Danio rerio gsta.1 (glutathione transferase)

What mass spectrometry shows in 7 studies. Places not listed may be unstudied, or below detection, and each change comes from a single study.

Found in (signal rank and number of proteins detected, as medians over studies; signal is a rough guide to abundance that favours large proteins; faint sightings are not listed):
eye	#410 of 2700 (1 study)
atrium	#790 of 5300 (1 study)
gastrointestinal tract	#670 of 1700 (1 study)
testis	#540 of 1100 (1 study)
ventricle	#1200 of 5000 (1 study)
embryo	#1500 of 2700 (2 studies, 500 to 2500)

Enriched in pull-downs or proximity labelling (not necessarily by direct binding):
BONCAT (DBCO-agarose click) pull-downs from whole zebrafish larvae; AHA-labeled (4 mM, 48 h) vs unlabeled control: 3.5-fold (n=3)